SVF1, Ceramide-binding protein SVF1, Candida albicans [Q5ABA2]

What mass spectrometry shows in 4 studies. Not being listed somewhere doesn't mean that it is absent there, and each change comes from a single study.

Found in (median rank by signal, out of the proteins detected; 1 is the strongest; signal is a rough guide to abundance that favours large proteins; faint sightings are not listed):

- cultured cells — rank 490 of 3600 (3 studies, 310 to 1000)
- bone marrow-derived macrophages (Mus musculus with Candida albicans) — rank 2700 of 9300 (1 study)

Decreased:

- Candida albicans SC5314 cells; Spider medium vs YNB minimal medium: 1.9x (n=4)